## Cupriavidus necator ubiV – Ubiquinone biosynthesis protein UbiV

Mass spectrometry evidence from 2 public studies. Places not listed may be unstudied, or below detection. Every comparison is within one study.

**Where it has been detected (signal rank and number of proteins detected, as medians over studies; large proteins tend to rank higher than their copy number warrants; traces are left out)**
cultured cells — #1500 of 3100 (2 studies, 890 to 2100)

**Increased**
Cupriavidus necator H16 cells from substrate-limited chemostats | dilution rate 0.25 per h vs 0.05 per h, both fructose-limited | 3.4x (n=4)

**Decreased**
Cupriavidus necator H16 strain 2071 autotrophic cultures | 5% CO2 vs 0.05% CO2 | quantified only in 2071 0.05% CO2 (n=3)